# Schizosaccharomyces pombe ubr11 – E3 ubiquitin-protein ligase ubr11 [O13731]

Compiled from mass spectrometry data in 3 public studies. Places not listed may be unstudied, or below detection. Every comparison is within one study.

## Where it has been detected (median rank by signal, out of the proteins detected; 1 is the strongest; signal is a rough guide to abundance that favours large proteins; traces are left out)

- cultured cells  #1200 of 3000 (2 studies, 780 to 1700)

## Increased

- thiamine (5 h, slp1 repression) vs 0 h, in fission yeast p41-nmt1:slp1 cells grown in EMM: 1.6× (n=4)
- thiamine (6 h, slp1 repression) vs 0 h, in fission yeast p41-nmt1:slp1 cells grown in EMM: 1.8× (n=4)